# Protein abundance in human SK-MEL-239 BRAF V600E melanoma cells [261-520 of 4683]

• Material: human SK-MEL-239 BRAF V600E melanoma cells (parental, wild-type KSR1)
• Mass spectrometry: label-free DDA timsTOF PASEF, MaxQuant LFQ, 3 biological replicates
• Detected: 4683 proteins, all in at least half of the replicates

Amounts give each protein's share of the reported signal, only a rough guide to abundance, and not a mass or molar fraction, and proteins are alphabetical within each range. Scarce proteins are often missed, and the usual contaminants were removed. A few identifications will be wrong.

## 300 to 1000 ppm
• Acetyl-CoA acetyltransferase, mitochondrial (ACAT1)
• ATP-citrate synthase (ACLY)
• Cytosolic acyl coenzyme A thioester hydrolase (ACOT7)
• Fatty acid CoA ligase Acsl3 (ACSL3)
• Adenylosuccinate synthetase isozyme 2 (ADSS2)
• Adenosylhomocysteinase (AHCY)
• Activator of 90 kDa heat shock protein ATPase homolog 1 (AHSA1)
• Adenylate kinase 2, mitochondrial (AK2)
• Alpha-aminoadipic semialdehyde dehydrogenase (ALDH7A1)
• THO complex subunit 4 (ALYREF)
• DNA repair nuclease/redox regulator APEX1 (APEX1)
• Adipocyte plasma membrane-associated protein (APMAP)
• Atlastin-3 (ATL3)
• Sodium/potassium-transporting ATPase subunit alpha-1 (ATP1A1)
• ATP synthase peripheral stalk subunit b, mitochondrial (ATP5PB)
• ATP synthase peripheral stalk subunit OSCP, mitochondrial (ATP5PO)
• V-type proton ATPase catalytic subunit A (ATP6V1A)
• V-type proton ATPase subunit G 1 (ATP6V1G1)
• Beta-2-microglobulin (B2M)
• B-cell receptor-associated protein 31 (BCAP31)
• Ribosome biogenesis protein BRX1 homolog (BRIX1)
• Multifunctional protein CAD (CAD)
• Caprin-1 (CAPRIN1)
• F-actin-capping protein subunit alpha-1 (CAPZA1)
• F-actin-capping protein subunit alpha-2 (CAPZA2)
• F-actin-capping protein subunit beta (CAPZB)
• Chromobox protein homolog 3 (CBX3)
• T-complex protein 1 subunit eta (CCT7)
• T-complex protein 1 subunit theta (CCT8)
• Hsp90 co-chaperone Cdc37 (CDC37)
• Cyclin-dependent kinase 2 (CDK2)
• Cyclin-dependent kinase 6 (CDK6)
• Cold-inducible RNA-binding protein (CIRBP)
• Cytosolic non-specific dipeptidase (CNDP2)
• Calponin-3 (CNN3)
• 2',3'-cyclic-nucleotide 3'-phosphodiesterase (CNP)
• Coatomer subunit alpha (COPA)
• Ubiquinone biosynthesis monooxygenase COQ6, mitochondrial (COQ6)
• Coronin-1C (CORO1C)
• Cytochrome c oxidase subunit 4 isoform 1, mitochondrial (COX4I1)
• Cytochrome c oxidase subunit 6A1, mitochondrial (COX6A1)
• Cytochrome c oxidase subunit 6B1 (COX6B1)
• Citrate synthase, mitochondrial (CS)
• Exportin-2 (CSE1L)
• Cleavage stimulation factor subunit 3 (CSTF3)
• Cathepsin B (CTSB)
• D-dopachrome decarboxylase (DDT/DDTL)
• ATP-dependent RNA helicase DDX18 (DDX18)
• Nucleolar RNA helicase 2 (DDX21)
• Spliceosome RNA helicase DDX39B (DDX39B)
• ATP-dependent RNA helicase DDX3X (DDX3X/DDX3Y)
• Probable ATP-dependent RNA helicase DDX5 (DDX5)
• ATP-dependent RNA helicase A (DHX9)
• Dihydrolipoyl dehydrogenase, mitochondrial (DLD)
• DnaJ homolog subfamily A member 1 (DNAJA1)
• Dihydropyrimidinase-related protein 2 (DPYSL2)
• Destrin (DSTN)
• Cytoplasmic dynein 1 intermediate chain 2 (DYNC1I2)
• Dynein light chain 1, cytoplasmic (DYNLL1)
• Elongation factor 1-beta (EEF1B2)
• Eukaryotic translation initiation factor 2 subunit 1 (EIF2S1)
• Eukaryotic translation initiation factor 3 subunit A (EIF3A)
• Eukaryotic translation initiation factor 3 subunit C (EIF3C/EIF3CL)
• Eukaryotic translation initiation factor 3 subunit D (EIF3D)
• Eukaryotic translation initiation factor 3 subunit G (EIF3G)
• Eukaryotic translation initiation factor 3 subunit H (EIF3H)
• Eukaryotic translation initiation factor 3 subunit I (EIF3I)
• Eukaryotic translation initiation factor 4 gamma 1 (EIF4G1)
• Eukaryotic translation initiation factor 4H (EIF4H)
• E1A-binding protein p400 (EP400)
• Ectopic P granules protein 5 homolog (EPG5)
• Erbin (ERBIN)
• Endoplasmic reticulum resident protein 29 (ERP29)
• Endoplasmic reticulum resident protein 44 (ERP44)
• S-formylglutathione hydrolase (ESD)
• Ezrin (EZR)
• RNA-binding protein FUS (FUS)
• Glycine--tRNA ligase (GARS1)
• Trifunctional purine biosynthetic protein adenosine-3 (GART)
• Glutaminase kidney isoform, mitochondrial (GLS)
• Guanine nucleotide-binding protein G(I)/G(S)/G(T) subunit beta-1 (GNB1)
• Glycerol-3-phosphate dehydrogenase, mitochondrial (GPD2)
• Histone H2A.V (H2AZ2/H2AZ1)
• Hydroxyacyl-coenzyme A dehydrogenase, mitochondrial (HADH)
• Trifunctional enzyme subunit alpha, mitochondrial (HADHA)
• Trifunctional enzyme subunit beta, mitochondrial (HADHB)
• HLA class I histocompatibility antigen, A alpha chain (HLA-A)
• High mobility group protein B2 (HMGB2)
• Non-histone chromosomal protein HMG-17 (HMGN2)
• Heterogeneous nuclear ribonucleoprotein A/B (HNRNPAB)
• Heterogeneous nuclear ribonucleoprotein D-like (HNRNPDL)
• Heterogeneous nuclear ribonucleoprotein H3 (HNRNPH3)
• Heterogeneous nuclear ribonucleoprotein U-like protein 2 (HNRNPUL2)
• Protein Hook homolog 3 (HOOK3)
• Heterochromatin protein 1-binding protein 3 (HP1BP3)
• 3-hydroxyacyl-CoA dehydrogenase type-2 (HSD17B10)
• Heat shock 70 kDa protein 4 (HSPA4)
• Heat shock protein 105 kDa (HSPH1)
• Hypoxia up-regulated protein 1 (HYOU1)
• Isoleucine--tRNA ligase, mitochondrial (IARS2)
• Insulin-degrading enzyme (IDE)
• Isocitrate dehydrogenase [NAD] subunit beta, mitochondrial (IDH3B)
• Interleukin enhancer-binding factor 2 (ILF2)
• Importin-5 (IPO5)
• Ras GTPase-activating-like protein IQGAP1 (IQGAP1)
• Interferon regulatory factor 4 (IRF4)
• Jupiter microtubule associated homolog 1 (JPT1)
• Lysine--tRNA ligase (KARS1)
• Voltage-gated potassium channel subunit beta-2 (KCNAB2)
• Far upstream element-binding protein 2 (KHSRP)
• Histone-lysine N-methyltransferase KMT5B (KMT5B)
• Importin subunit beta-1 (KPNB1)
• Lysosome-associated membrane glycoprotein 1 (LAMP1)
• LIM domain and actin-binding protein 1 (LIMA1)
• Leucine-rich PPR motif-containing protein, mitochondrial (LRPPRC)
• Acyl-protein thioesterase 2 (LYPLA2)
• Core histone macro-H2A.1 (MACROH2A1)
• Melanoma-associated antigen D2 (MAGED2)
• Microtubule-associated protein 4 (MAP4)
• Myristoylated alanine-rich C-kinase substrate (MARCKS)
• MARCKS-related protein (MARCKSL1)
• Methionine--tRNA ligase, cytoplasmic (MARS1)
• Large ribosomal subunit protein bL12m (MRPL12)
• Cytochrome c oxidase subunit 2 (MT-CO2)
• C-1-tetrahydrofolate synthase, cytoplasmic (MTHFD1)
• Myotrophin (MTPN)
• Myeloid-derived growth factor (MYDGF)
• Myosin-10 (MYH10)
• Myosin light chain 1/3, skeletal muscle isoform (MYL1/MYL3)
• Myosin regulatory light chain 12A (MYL12A/MYL12B)
• Nascent polypeptide-associated complex subunit alpha (NACA)
• Nucleosome assembly protein 1-like 4 (NAP1L4)
• Asparagine--tRNA ligase, cytoplasmic (NARS1)
• NPC intracellular cholesterol transporter 2 (NPC2)
• ADP-sugar pyrophosphatase (NUDT5)
• Oxysterol-binding protein-related protein 3 (OSBPL3)
• Ubiquitin thioesterase OTUB1 (OTUB1)
• Polyadenylate-binding protein 1 (PABPC1/PABPC3)
• Polyadenylate-binding protein 4 (PABPC4)
• Protein kinase C and casein kinase substrate in neurons protein 2 (PACSIN2)
• Bifunctional phosphoribosylaminoimidazole carboxylase/phosphoribosylaminoimidazole succinocarboxamide synthetase (PAICS)
• Programmed cell death protein 5 (PDCD5)
• Protein disulfide-isomerase A4 (PDIA4)
• Protein disulfide-isomerase A6 (PDIA6)
• ATP-dependent 6-phosphofructokinase, platelet type (PFKP)
• Phosphoglucomutase-1 (PGM1)
• Prohibitin 1 (PHB1)
• Prohibitin-2 (PHB2)
• D-3-phosphoglycerate dehydrogenase (PHGDH)
• Peptidyl-prolyl cis-trans isomerase NIMA-interacting 4 (PIN4)
• Presequence protease, mitochondrial (PITRM1)
• Inorganic pyrophosphatase (PPA1)
• Peptidyl-prolyl cis-trans isomerase F, mitochondrial (PPIF)
• Serine/threonine-protein phosphatase PP1-alpha catalytic subunit (PPP1CA)
• Serine/threonine-protein phosphatase 2A 65 kDa regulatory subunit A alpha isoform (PPP2R1A)
• Peroxiredoxin-2 (PRDX2)
• Thioredoxin-dependent peroxide reductase, mitochondrial (PRDX3)
• Protein kinase C delta type (PRKCD)
• DNA-dependent protein kinase catalytic subunit (PRKDC)
• Vitamin K-dependent protein S (PROS1)
• Pre-mRNA-processing factor 19 (PRPF19)
• Pre-mRNA-processing-splicing factor 8 (PRPF8)
• Proteasome subunit alpha type-2 (PSMA2)
• Proteasome subunit alpha type-4 (PSMA4)
• Proteasome subunit beta type-1 (PSMB1)
• 26S proteasome regulatory subunit 7 (PSMC2)
• 26S proteasome regulatory subunit 6A (PSMC3)
• 26S proteasome regulatory subunit 6B (PSMC4)
• 26S proteasome regulatory subunit 8 (PSMC5)
• 26S proteasome regulatory subunit 10B (PSMC6)
• 26S proteasome non-ATPase regulatory subunit 11 (PSMD11)
• Prostaglandin E synthase 3 (PTGES3)
• Glycogen phosphorylase, liver form (PYGL)
• Ras-related protein Rab-14 (RAB14)
• Ras-related protein Rab-1A (RAB1A)
• Ras-related protein Rab-5C (RAB5C)
• Ras-related protein Rab-7a (RAB7A)
• UV excision repair protein RAD23 homolog B (RAD23B)
• Ran-specific GTPase-activating protein (RANBP1)
• Arginine--tRNA ligase, cytoplasmic (RARS1)
• Histone-binding protein RBBP4 (RBBP4)
• Histone-binding protein RBBP7 (RBBP7)
• RNA-binding protein 3 (RBM3)
• RNA-binding motif protein, X chromosome (RBMX)
• Protein RCC2 (RCC2)
• Replication protein A 14 kDa subunit (RPA3)
• Large ribosomal subunit protein uL1 (RPL10A)
• Large ribosomal subunit protein uL11 (RPL12)
• Large ribosomal subunit protein uL13 (RPL13A)
• Large ribosomal subunit protein eL24 (RPL24)
• Large ribosomal subunit protein eL28 (RPL28)
• Large ribosomal subunit protein uL29 (RPL35)
• Dolichyl-diphosphooligosaccharide--protein glycosyltransferase subunit 1 (RPN1)
• Small ribosomal subunit protein eS12 (RPS12)
• Small ribosomal subunit protein uS11 (RPS14)
• Small ribosomal subunit protein uS10 (RPS20)
• Small ribosomal subunit protein uS12 (RPS23)
• Small ribosomal subunit protein eS24 (RPS24)
• Small ribosomal subunit protein eS25 (RPS25)
• Small ribosomal subunit protein eS26 (RPS26/RPS26P11)
• Ribosomal L1 domain-containing protein 1 (RSL1D1)
• RNA-splicing ligase RtcB homolog (RTCB)
• Reticulon-4 (RTN4)
• Septin-11 (SEPTIN11)
• Septin-9 (SEPTIN9)
• Protein SET (SET)
• Splicing factor 3A subunit 1 (SF3A1)
• Splicing factor 3A subunit 3 (SF3A3)
• SH3 domain-binding glutamic acid-rich-like protein 3 (SH3BGRL3)
• Electrogenic aspartate/glutamate antiporter SLC25A13, mitochondrial (SLC25A13)
• ADP/ATP translocase 2 (SLC25A5)
• ADP/ATP translocase 3 (SLC25A6)
• High affinity cationic amino acid transporter 1 (SLC7A1)
• Large neutral amino acids transporter small subunit 1 (SLC7A5)
• Structural maintenance of chromosomes protein 1A (SMC1A)
• Structural maintenance of chromosomes protein 4 (SMC4)
• Staphylococcal nuclease domain-containing protein 1 (SND1)
• Small nuclear ribonucleoprotein-associated proteins B and B' (SNRPB/SNRPN)
• Small nuclear ribonucleoprotein F (SNRPF)
• Sorbitol dehydrogenase (SORD)
• Spectrin alpha chain, non-erythrocytic 1 (SPTAN1)
• Signal recognition particle 14 kDa protein (SRP14)
• Serine/arginine-rich splicing factor 1 (SRSF1)
• Serine/arginine-rich splicing factor 10 (SRSF10)
• Serine/arginine-rich splicing factor 7 (SRSF7)
• Stathmin (STMN1)
• Serine-threonine kinase receptor-associated protein (STRAP)
• Syntaxin-7 (STX7)
• Small ubiquitin-related modifier 2 (SUMO2)
• Heterogeneous nuclear ribonucleoprotein Q (SYNCRIP)
• Nesprin-2 (SYNE2)
• TATA-binding protein-associated factor 2N (TAF15)
• Transaldolase (TALDO1)
• Transferrin receptor protein 1 (TFRC)
• Transducin-like enhancer protein 1 (TLE1/TLE4)
• Lamina-associated polypeptide 2, isoform alpha (TMPO)
• Mitochondrial import receptor subunit TOM22 homolog (TOMM22)
• Tropomyosin beta chain (TPM2)
• Tropomyosin alpha-4 chain (TPM4)
• Elongation factor Ts, mitochondrial (TSFM)
• Tubulin beta-6 chain (TUBB6)
• Elongation factor Tu, mitochondrial (TUFM)
• Alpha-taxilin (TXLNA)
• Thioredoxin domain-containing protein 5 (TXNDC5)
• Splicing factor U2AF 35 kDa subunit (U2AF1)
• Splicing factor U2AF 65 kDa subunit (U2AF2)
• Ubiquitin-conjugating enzyme E2 L3 (UBE2L3)
• UBX domain-containing protein 1 (UBXN1)
• Uridine phosphorylase 1 (UPP1)
• Ubiquitin carboxyl-terminal hydrolase 5 (USP5)
• Small subunit processome component 20 homolog (UTP20)
• Vesicle-associated membrane protein 3 (VAMP3)
• Vesicle-associated membrane protein-associated protein A (VAPA)
• Synaptic vesicle membrane protein VAT-1 homolog (VAT1)
• Tryptophan--tRNA ligase, cytoplasmic (WARS1)
• WD repeat-containing protein 11 (WDR11)
• X-ray repair cross-complementing protein 5 (XRCC5)
• X-ray repair cross-complementing protein 6 (XRCC6)
• 14-3-3 protein gamma (YWHAG)
• 14-3-3 protein eta (YWHAH)